== Homo sapiens MICOS13 (MICOS complex subunit MIC13) (entries 1 to 299 of 599) ==

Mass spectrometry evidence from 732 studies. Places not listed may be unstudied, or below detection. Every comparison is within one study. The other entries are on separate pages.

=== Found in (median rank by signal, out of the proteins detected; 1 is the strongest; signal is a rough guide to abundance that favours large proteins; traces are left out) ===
• glioblastoma primary cells	rank 310 of 3200 (1 study)
• proximal tubular epithelial cells	rank 530 of 6400 (1 study)
• interventricular septum	rank 520 of 5400 (1 study)
• bile duct	rank 530 of 4600 (1 study)
• left ventricle myocardium	rank 460 of 2700 (3 studies, 220 to 870)
• right atrial appendage	rank 640 of 3900 (1 study)
• telencephalic organoids	rank 800 of 5900 (1 study)
• myocardium	rank 810 of 6000 (1 study)
• KM12 cells	rank 700 of 4300 (1 study)
• parietal cortex	rank 690 of 3700 (1 study)
• right ventricle myocardium	rank 600 of 2600 (1 study)
• PEO1 cells	rank 940 of 6300 (1 study)
• heart	rank 790 of 4200 (3 studies, 640 to 1200)
• microglia	rank 1100 of 7200 (1 study)
• temporal lobe	rank 800 of 3800 (1 study)
• amygdala	rank 570 of 1700 (1 study)
• jejunal enterocytes	rank 1100 of 6200 (1 study)
• bronchoalveolar lavage fluid	rank 980 of 4600 (1 study)
• IMR-90 cells	rank 1300 of 7500 (1 study)
• skeletal muscle fibers	rank 620 of 1800 (3 studies, 210 to 650)
• KCNR cells	rank 1400 of 8700 (1 study)
• occipital artery	rank 1000 of 4200 (1 study)
• KM12C cells	rank 1300 of 6800 (1 study)
• Mast97 cells	rank 1500 of 8700 (1 study)
• left atrium	rank 1200 of 5300 (1 study)
• astrocytes (Homo sapiens with Human immunodeficiency virus 1 with Severe acute respiratory syndrome coronavirus 2)	rank 1200 of 5600 (1 study)
• thoracic aorta	rank 1300 of 6800 (1 study)
• astrocytes (Homo sapiens with Severe acute respiratory syndrome coronavirus 2)	rank 1200 of 5600 (1 study)
• peripheral blood AML blasts	rank 1200 of 5500 (1 study)
• occipital cortex	rank 1000 of 3800 (1 study)
• AML blasts	rank 1300 of 5800 (2 studies, 900 to 1600)
• peripheral blood leukemia cells	rank 1200 of 5600 (3 studies, 1100 to 1900)
• iPSC-derived macrophages	rank 1400 of 7200 (2 studies, 840 to 2000)
• liver spheroids	rank 1300 of 5900 (1 study)
• 293T cells (Homo sapiens with Severe acute respiratory syndrome coronavirus 2)	rank 1500 of 7600 (1 study)
• entorhinal cortex	rank 1200 of 4800 (1 study)
• Huh7 cells (Homo sapiens with Dengue virus)	rank 750 of 1800 (1 study)
• MAST109 cells	rank 1700 of 8700 (1 study)
• nasal epithelium ALI culture	rank 1200 of 4300 (1 study)
• high-grade glioma	rank 1200 of 4600 (1 study)
• synovial fibroblasts	rank 1400 of 6000 (1 study)
• N/TERT-1 keratinocytes	rank 1500 of 6900 (1 study)
• skeletal muscle	rank 890 of 2400 (11 studies, middle half 620 to 1500)
• jejunal mucosa	rank 1500 of 6400 (1 study)
• nasal epithelium ALI culture (Homo sapiens with Severe acute respiratory syndrome coronavirus 2)	rank 1200 of 4300 (1 study)
• 293T cells	rank 1600 of 7600 (1 study)
• temporal cortex	rank 1300 of 4800 (2 studies, 590 to 2000)
• SU.86.86 cells	rank 1700 of 7900 (1 study)
• low-grade serous ovarian cancer cells	rank 1100 of 3400 (1 study)
• left ventricle	rank 1400 of 5000 (5 studies, 670 to 1600)
• cerebellum	rank 1100 of 3300 (3 studies, 810 to 1500)
• KYSE-270 cells	rank 1800 of 8300 (1 study)
• temporal artery	rank 1300 of 4200 (1 study)
• HepaRG cells	rank 930 of 2200 (3 studies, 820 to 1200)
• OV231 cells	rank 1700 of 7200 (1 study)
• 22Rv1 cells	rank 1500 of 6000 (5 studies, 910 to 4000)
• amniotic fluid cells	rank 1000 of 2700 (1 study)
• cardiac organoids	rank 1500 of 5200 (2 studies, 1400 to 1500)
• RH36 cells	rank 1300 of 4300 (1 study)
• H4 cells	rank 1500 of 5100 (1 study)
• neurons	rank 1600 of 5800 (1 study)
• iPSC-derived midbrain dopaminergic neurons	rank 1700 of 6800 (2 studies, 870 to 2500)
• Huh7 cells (Homo sapiens with Severe acute respiratory syndrome coronavirus 2)	rank 1600 of 5900 (2 studies)
• sensorimotor cortex	rank 1200 of 3200 (1 study)
• BT12 cells	rank 1000 of 2400 (1 study)
• OCI cells	rank 1100 of 2900 (1 study)
• jejunal enteroids	rank 1700 of 6700 (1 study)
• LGG275 astrocytoma cells	rank 1500 of 5300 (1 study)
• gastric cancer cell lines	rank 1800 of 7500 (1 study)
• iPSC-derived cardiomyocytes	rank 1600 of 6000 (7 studies, 720 to 3900)
• adrenal medulla	rank 1000 of 2400 (1 study)
• KM12SM cells	rank 1700 of 6700 (1 study)
• pericytes	rank 1700 of 6500 (1 study)
• U1 cells (Homo sapiens with Human immunodeficiency virus 1)	rank 1700 of 6400 (1 study)
• neural progenitor cells	rank 1400 of 3900 (2 studies, 820 to 1900)
• exocrine pancreas	rank 1600 of 5800 (2 studies, 890 to 2400)
• A673 cells	rank 1700 of 5900 (2 studies, 1400 to 2000)
• colon	rank 1200 of 3100 (4 studies, 130 to 2900)
• LPS141 cells	rank 1800 of 6600 (1 study)
• iPSC-derived endothelial cells	rank 1800 of 6700 (1 study)
• thyroid	rank 1100 of 2200 (1 study)
• MM.1S cells	rank 1700 of 5400 (7 studies, 1200 to 3500)
• middle temporal gyrus	rank 1300 of 3200 (1 study)
• heart left ventricle	rank 1300 of 3100 (5 studies, 530 to 2100)
• HBLAK cells	rank 1100 of 2400 (1 study)
• prefrontal cortex	rank 1600 of 5000 (2 studies, 900 to 2300)
• low-grade serous ovarian carcinoma cell lines	rank 1700 of 5500 (1 study)
• double-positive cells	rank 1700 of 5800 (1 study)
• medulla oblongata	rank 1300 of 2900 (1 study)
• OMM2.3 cells	rank 1300 of 3300 (1 study)
• retinal pigment epithelium	rank 2000 of 7100 (1 study)
• glioblastoma cells	rank 1700 of 5400 (4 studies, 1400 to 1900)
• OCI-AML2 cells	rank 1800 of 6100 (1 study)
• WM239A cells	rank 2000 of 7200 (1 study)
• astrocytes	rank 1600 of 4800 (2 studies, 1300 to 2000)
• hippocampus	rank 1500 of 4200 (3 studies, 1500 to 2100)
• SK-MEL-2 cells	rank 1900 of 6600 (1 study)
• pericytes (Homo sapiens with Human immunodeficiency virus 1 with Severe acute respiratory syndrome coronavirus 2)	rank 1900 of 6500 (1 study)
• CD8+ T cell clones	rank 1300 of 2800 (1 study)
• SW480 cells	rank 2000 of 7400 (6 studies, 1400 to 3300)
• HFFF-TERT fibroblasts (Homo sapiens with Human betaherpesvirus 5)	rank 1900 of 6200 (1 study)
• CA1 region of hippocampus	rank 1700 of 5300 (1 study)
• CD4+ CAR-T cells	rank 1700 of 5100 (1 study)
• HSMM-C3 cells	rank 1500 of 4100 (1 study)
• kidney endothelial cells	rank 2200 of 8500 (1 study)
• pancreatic tumor	rank 2200 of 8200 (2 studies, 1700 to 2700)
• placental villi (Homo sapiens with Zika virus)	rank 1400 of 3200 (1 study)
• lung	rank 2300 of 8800 (3 studies, 1900 to 3900)
• KMS-34 cells	rank 1700 of 4700 (1 study)
• right atrium	rank 1800 of 5200 (2 studies, 1200 to 2300)
• pericytes (Homo sapiens with Severe acute respiratory syndrome coronavirus 2)	rank 2000 of 6500 (1 study)
• MV4-11 cells	rank 2000 of 6700 (4 studies, 1600 to 3300)
• CD4+CCR6+ T cells	rank 1700 of 5000 (1 study)
• brain endothelial cells	rank 2300 of 8500 (1 study)
• macrophages	rank 1500 of 3900 (1 study)
• K562 cells	rank 2000 of 6100 (15 studies, middle half 1600 to 2800)
• hippocampal graft (Homo sapiens with Mus musculus)	rank 2200 of 7600 (1 study)
• aortic endothelial cells	rank 2300 of 8600 (1 study)
• amnion	rank 1100 of 2100 (1 study)
• intestinal epithelial cell monolayers	rank 1900 of 5500 (1 study)
• lung endothelial cells	rank 2300 of 8500 (1 study)
• liver endothelial cells	rank 2300 of 8400 (1 study)
• bone marrow mesenchymal stromal cells	rank 1800 of 4800 (2 studies, 1500 to 2000)
• primary hepatocytes	rank 1900 of 5400 (2 studies, 1700 to 2000)
• SK-MEL-28 cells	rank 2100 of 7000 (2 studies, 1100 to 3100)
• MelJuSo cells	rank 1800 of 5000 (2 studies)
• prostate cancer cells	rank 2300 of 8400 (2 studies, 2200 to 2400)
• blood outgrowth endothelial cells	rank 2300 of 8300 (1 study)
• iPSC-derived neurons	rank 2100 of 6600 (3 studies, 2000 to 3300)
• SW620 cells	rank 2100 of 6500 (5 studies, 1400 to 2400)
• GAMG cells	rank 2100 of 6600 (1 study)
• patient-derived glioblastoma cells	rank 1600 of 4100 (1 study)
• AGS cells	rank 1900 of 5300 (3 studies, 1700 to 3900)
• glioblastoma stem cells	rank 1300 of 2500 (1 study)
• HMEC-1 cells	rank 1500 of 3300 (1 study)
• TIG-3 cells	rank 2100 of 6700 (1 study)
• HMy2.C1R cells	rank 2300 of 7700 (1 study)
• SK-N-SH cells	rank 1500 of 3300 (1 study)
• kidney cortex	rank 1800 of 4600 (2 studies, 1400 to 2200)
• type 1 skeletal muscle fibers	rank 1100 of 1900 (1 study)
• acute myeloid leukemia cells	rank 1700 of 4300 (1 study)
• neuroblastoma cells	rank 1600 of 3800 (1 study)
• MCF10A cells	rank 2100 of 6300 (7 studies, 1000 to 4400)
• skeletal muscle myotubes	rank 1500 of 3400 (2 studies, 1400 to 1700)
• bone marrow plasma cells	rank 1700 of 3900 (1 study)
• differentiated neural progenitor cells	rank 2000 of 5900 (1 study)
• kidney	rank 1500 of 3100 (4 studies, 1000 to 2400)
• air-liquid interface bronchial epithelial cultures (Homo sapiens with Rhinovirus C)	rank 1200 of 1900 (1 study)
• cardiac endothelial cells	rank 2400 of 8400 (1 study)
• cerebral cortex	rank 2000 of 5600 (3 studies, 1900 to 3200)
• SCaBER cells	rank 2000 of 5400 (1 study)
• diffuse intrinsic pontine glioma cells	rank 1400 of 2600 (1 study)
• LNCaP cells	rank 2100 of 6300 (5 studies, 1300 to 5500)
• sperm	rank 1500 of 3200 (4 studies, 620 to 2800)
• PLB-985 cells	rank 2100 of 5900 (1 study)
• stem cell-derived cardiomyocyte aggregates	rank 1700 of 4000 (1 study)
• HPAC cells	rank 1700 of 4100 (2 studies, 1400 to 2100)
• U-937 cells	rank 2200 of 6400 (3 studies, 1400 to 2400)
• SW1463 cells	rank 2500 of 8600 (1 study)
• HEK293T cells	rank 2300 of 7000 (22 studies, middle half 1700 to 3000)
• MM6 cells	rank 2100 of 5900 (1 study)
• MD55A3 cells	rank 2400 of 7700 (1 study)
• monocyte-derived macrophages	rank 2100 of 5700 (4 studies, 760 to 3600)
• ovary	rank 1700 of 3600 (2 studies, 1500 to 1800)
• DLD-1 cells	rank 2300 of 6600 (5 studies, 1800 to 3000)
• valve interstitial cells	rank 2400 of 7600 (1 study)
• PL-21 cells	rank 2100 of 5700 (1 study)
• urinary bladder	rank 1900 of 4600 (1 study)
• circulating osteoprogenitor cells	rank 1500 of 2900 (1 study)
• AMO-1 cells	rank 1800 of 3900 (2 studies, 1600 to 1900)
• RD cells	rank 2500 of 7700 (2 studies, 1900 to 3100)
• paraganglioma	rank 1600 of 3500 (1 study)
• placental villi	rank 1600 of 3200 (1 study)
• OPM-2 cells	rank 2500 of 8100 (1 study)
• THP-1 macrophages	rank 2000 of 4800 (8 studies, middle half 1400 to 2900)
• chronic lymphocytic leukemia cells	rank 1800 of 4000 (2 studies)
• colorectal tumor	rank 2200 of 6100 (3 studies, 1700 to 2300)
• granulosa cells	rank 1700 of 3400 (3 studies, 1300 to 1800)
• LN-229 cells	rank 1500 of 2900 (1 study)
• Huh7 cells (Homo sapiens with SARS coronavirus)	rank 2300 of 6500 (1 study)
• RKO cells	rank 2200 of 5900 (3 studies, 1200 to 2500)
• left atrial appendage	rank 1300 of 2200 (1 study)
• SKM-1 cells	rank 2200 of 6000 (1 study)
• Ramos cells	rank 2300 of 6600 (3 studies, 1800 to 3400)
• Capan-2 cells	rank 1400 of 2200 (1 study)
• Mono-Mac-6 cells	rank 2200 of 6000 (1 study)
• THP-1 cells	rank 2200 of 5900 (12 studies, middle half 1700 to 2900)
• bronchial epithelial cells	rank 1800 of 3700 (1 study)
• NCI-H2030 cells	rank 2200 of 5600 (2 studies, 1900 to 2500)
• mobilized peripheral blood CD34+ cells	rank 2700 of 8300 (1 study)
• WI-38 cells	rank 1500 of 2500 (1 study)
• UM-UC-3 cells	rank 1700 of 3100 (1 study)
• UT-7 cells	rank 2300 of 5900 (1 study)
• HEK293 cells	rank 2500 of 7000 (24 studies, middle half 1600 to 3400)
• RPMI-8226 cells	rank 2300 of 6200 (2 studies, 1400 to 3300)
• iPSC-derived microglia	rank 1400 of 2100 (1 study)
• QBI-293 cells	rank 2500 of 7000 (1 study)
• Merkel cell carcinoma xenograft tumor (Homo sapiens with Mus musculus)	rank 3100 of 11000 (1 study)
• skin fibroblasts	rank 2000 of 4500 (5 studies, 1800 to 5200)
• colon submucosa/wall	rank 1700 of 3000 (1 study)
• NUGC-4 cells	rank 1500 of 2300 (1 study)
• fibroblasts	rank 2300 of 5700 (4 studies, 1900 to 4100)
• cytotrophoblast progenitor cells	rank 1600 of 2900 (1 study)
• brown adipocytes	rank 1700 of 3100 (1 study)
• frontal cortex	rank 1900 of 3900 (4 studies, 1100 to 3900)
• HMC3 cells	rank 2700 of 8100 (2 studies, 2200 to 3300)
• MOLM-13 cells	rank 2700 of 7600 (2 studies, 2600 to 2700)
• CD3+ T cells	rank 1700 of 3100 (1 study)
• SK-N-SH cells (Homo sapiens with Severe acute respiratory syndrome coronavirus 2)	rank 2100 of 4600 (1 study)
• HK-2 cells (Homo sapiens with Severe acute respiratory syndrome coronavirus 2)	rank 2000 of 4300 (1 study)
• Jurkat cells	rank 2500 of 6500 (11 studies, middle half 2000 to 3500)
• keratinocytes	rank 1900 of 4000 (5 studies, 1300 to 2900)
• lung tumor	rank 2200 of 5300 (2 studies, 2000 to 2500)
• A375 cells	rank 2400 of 6000 (9 studies, middle half 2300 to 2600)
• Panc-1 cells	rank 2400 of 6200 (6 studies, 1100 to 4300)
• PC-3 cells	rank 2500 of 6600 (6 studies, 1700 to 6200)
• SIG-M5 cells	rank 2400 of 5800 (1 study)
• Hs 578T cells	rank 2300 of 5600 (2 studies, 1600 to 3100)
• iPSC-derived astrocytes	rank 2600 of 6800 (4 studies, 1200 to 4100)
• Huh7 xenograft tumor (Homo sapiens with Mus musculus)	rank 2100 of 4400 (1 study)
• HT-29 cells	rank 2700 of 7500 (5 studies, 570 to 3900)
• pancreatic islets	rank 2400 of 5800 (2 studies, 2300 to 2500)
• BT-549 cells	rank 2600 of 7000 (3 studies, 2300 to 2900)
• Kasumi-1 cells	rank 2400 of 5900 (1 study)
• MCF-7 cells	rank 2500 of 6400 (17 studies, middle half 2000 to 3500)
• hepatocytes	rank 2000 of 4100 (7 studies, 1400 to 2300)
• myospheres	rank 1600 of 2500 (1 study)
• CD34+ bone marrow cells	rank 2000 of 4100 (1 study)
• SF188 cells	rank 1700 of 2800 (1 study)
• coronary artery endothelial cells	rank 2200 of 4800 (1 study)
• CFPAC-1 cells	rank 1400 of 2100 (1 study)
• DKFZ-BT66 cells	rank 2400 of 5700 (1 study)
• ME-1 cells	rank 2400 of 5800 (1 study)
• U251 cells	rank 2400 of 5400 (3 studies, 2200 to 3000)
• head and neck squamous cell carcinoma tumor	rank 3100 of 9200 (1 study)
• organotypic epidermis	rank 2600 of 6700 (1 study)
• bone marrow mesenchymal stem cells	rank 2700 of 7100 (1 study)
• SH-SY5Y cells	rank 2800 of 7500 (11 studies, middle half 1400 to 3300)
• skin tumor	rank 2600 of 6500 (1 study)
• pancreatic duct-like organoids	rank 2100 of 4200 (1 study)
• HUVEC	rank 2800 of 7500 (4 studies, 1700 to 5400)
• hepatocyte spheroids	rank 1800 of 3200 (3 studies, 1700 to 2200)
• DAOY cells	rank 2500 of 5900 (2 studies, 1600 to 3400)
• skin organoid epidermis	rank 2700 of 7100 (1 study)
• osteosarcoma cells	rank 2700 of 7100 (1 study)
• bone marrow mesenchymal progenitor cells	rank 1900 of 3500 (1 study)
• A549-ACE2 cells (Homo sapiens with Severe acute respiratory syndrome-related coronavirus)	rank 2300 of 4800 (1 study)
• Huh7 cells	rank 2800 of 7500 (8 studies, middle half 1800 to 4000)
• OCI-AML3 cells	rank 2300 of 5100 (2 studies, 2200 to 2400)
• intestinal organoid monolayers (Homo sapiens with microbial community)	rank 2600 of 6300 (1 study)
• Calu-3 cells (Homo sapiens with Severe acute respiratory syndrome coronavirus 2)	rank 2800 of 7400 (4 studies, 1800 to 4600)
• epithelial cells	rank 1800 of 2900 (1 study)
• C3A cells	rank 1900 of 3400 (1 study)
• HL-60 cells	rank 2500 of 5700 (3 studies, 1800 to 3400)
• prostate cancer organoids	rank 2800 of 7100 (1 study)
• conventional CD4+ T cells	rank 1800 of 3000 (1 study)
• U2OS cells	rank 2700 of 6700 (7 studies, 1200 to 6000)
• dermal fibroblasts	rank 2500 of 5800 (6 studies, 1700 to 3700)
• adipocytes	rank 2000 of 3700 (2 studies, 1500 to 2500)
• regulatory T cells	rank 1900 of 3100 (1 study)
• induced hepatocytes	rank 2600 of 5900 (1 study)
• A431 cells	rank 2600 of 6200 (4 studies, 960 to 4300)
• A549 cells (Homo sapiens with Human adenovirus C serotype 5)	rank 2500 of 5600 (1 study)
• VM-Cub-1 cells	rank 1600 of 2400 (1 study)
• adipose-derived stem cells	rank 1900 of 3100 (1 study)
• iPSC-derived retinal pigment epithelium	rank 2900 of 7600 (1 study)
• DKFZ-BT40 cells	rank 2500 of 5600 (1 study)
• RMG-1 cells	rank 1700 of 2500 (1 study)
• CD8+ T cells	rank 1700 of 2600 (1 study)
• ARPE-19 cells	rank 3100 of 8300 (1 study)
• endothelial colony forming cells	rank 3100 of 8300 (1 study)
• VCaP cells	rank 2700 of 6300 (2 studies, 2400 to 3000)
• lung adenocarcinoma cells	rank 2900 of 7100 (2 studies, 2200 to 3600)
• cerebral organoids	rank 2500 of 5400 (5 studies, 2300 to 3400)
• HEL92.1.7 cells	rank 2600 of 5800 (1 study)
• cancer cell lines	rank 2900 of 6900 (2 studies, 2500 to 3200)
• SK-N-SH cells (Homo sapiens with Japanese encephalitis virus)	rank 1900 of 3200 (1 study)
• RPE1 cells	rank 1800 of 2900 (1 study)
• Ishikawa cells	rank 2500 of 5400 (2 studies, 1600 to 3400)
• OCI-AML5 cells	rank 2600 of 5900 (1 study)
• iPSC-derived cardiac cells	rank 2900 of 6800 (1 study)
• LP-1 cells	rank 3100 of 8100 (1 study)
• leukemic stem/progenitor cells	rank 3100 of 7800 (1 study)
• RS4;11 cells	rank 2600 of 5800 (1 study)
• induced neurons	rank 3000 of 7600 (3 studies, 2800 to 3800)
• T cells	rank 2100 of 3600 (2 studies, 1600 to 2600)
• sonicate fluid	rank 1800 of 2700 (1 study)
• HT-1080 cells	rank 2900 of 6600 (4 studies, 1800 to 5700)
• MDA-MB-231 cells	rank 2600 of 5700 (15 studies, middle half 2200 to 3000)
• SW48 cells	rank 2000 of 3400 (1 study)
• Calu-3 cells	rank 3000 of 7400 (2 studies, 1500 to 4600)
• HCT116 cells	rank 2700 of 6000 (17 studies, middle half 2300 to 3500)
• SCC-25 cells	rank 2000 of 3300 (1 study)
• AML cells	rank 2800 of 6300 (2 studies, 2400 to 3200)
• cartilage chondrocytes	rank 2000 of 3100 (1 study)
• A2780 cells	rank 3100 of 7300 (3 studies, 1000 to 4700)
• soleus muscle	rank 2500 of 4700 (2 studies, 2400 to 2600)
• BT-474 cells	rank 2700 of 5600 (3 studies, 2600 to 2700)
• rectal cancer	rank 2300 of 4000 (1 study)